## Culture medium metabolites from unstretched mouse HL-1 cardiomyocytes with scrambled shRNA

HL-1 is an immortalized mouse atrial cardiomyocyte line that keeps contracting in culture. These cells received a control adenovirus carrying a scrambled shRNA and were left unstretched, as the baseline for a cyclic-stretch experiment. The conditioned DMEM was then profiled by GC-MS after trimethylsilyl derivatization. MuRF1, the gene targeted in the parallel knockdown, is a muscle-specific E3 ubiquitin ligase that marks sarcomeric and metabolic proteins for degradation.

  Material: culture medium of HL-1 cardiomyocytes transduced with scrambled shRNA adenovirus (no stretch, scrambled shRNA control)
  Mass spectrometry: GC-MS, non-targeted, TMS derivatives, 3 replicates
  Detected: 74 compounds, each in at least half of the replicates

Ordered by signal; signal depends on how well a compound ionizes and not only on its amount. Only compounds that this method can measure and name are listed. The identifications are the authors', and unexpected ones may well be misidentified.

1. Hexose
2. Lactic acid
3. Glutamic acid
4. Lysine
5. Ketohexose
6. Tyrosine
7. Threonine
8. Glycine
9. myo-Inositol
10. Isoleucine
11. Phenylalanine
12. Leucine
13. Serine
14. Alanine
15. Hexitol
16. Valine
17. Urea
18. Glycerol
19. Ornithine
20. Glutamine
21. Proline
22. Phosphoric acid
23. Threitol or Erythritol
24. Cystine
25. Methionine
26. Stearic acid
27. Tryptophan
28. Histidine
29. Succinic acid
30. Palmitic acid
31. Pyruvic acid
32. MG 16:0
33. 2-Oxoglutaric acid
34. Pyridoxine
35. 2-Oxo-4-methylvaleric acid or 2-Oxo-3-methylvaleric acid
36. Citric acid or Isocitric acid
37. Aminomalonic acid
38. Pantothenic acid
39. Malic acid
40. Asparagine
41. Erythronic acid or Threonic acid
42. Cholesterol
43. Pentitol
44. Allantoin
45. Aldopentose	detected in 2 of 3
46. GABA
47. Ketopentose
48. Sugar acid
49. Hydroxyproline
50. 2-Ketoisovaleric acid
51. Cysteine or Creatinine
52. Uric acid
53. Disaccharide
54. Methionine sulfoxide
55. Benzoic acid
56. Fumaric acid
57. Aspartic acid
58. Xanthine
59. Glyceric acid
60. Myristic acid or Pentadecanol
61. Nicotinamide
62. Arginine
63. 2-Hydroxypyridine
64. Uracil
65. beta-Alanine
66. 4-Hydroxyphenylpyruvic acid	detected in 2 of 3
67. Pseudouridine	detected in 2 of 3
68. Glycerol 3-phosphate
69. 2-Hydroxybutyric acid	detected in 2 of 3
70. Methylglutamic acid
71. Putrescine	detected in 2 of 3
72. 6-Aminohexanoic acid or 5-Aminolevulinic acid	detected in 2 of 3
73. 2-Hydroxyvaleric acid	detected in 2 of 3
74. Cysteinesulfinic acid	detected in 2 of 3

Hexose and lactic acid lead the list, followed by glutamic acid, lysine and other amino acids; myo-inositol, pyridoxine and pantothenic acid are also present. Most of these, apart from lactic and glutamic acid, are ingredients of DMEM itself. Lactate is exported by the cells as the end product of glycolysis, so its level reflects cell activity as well as the starting medium.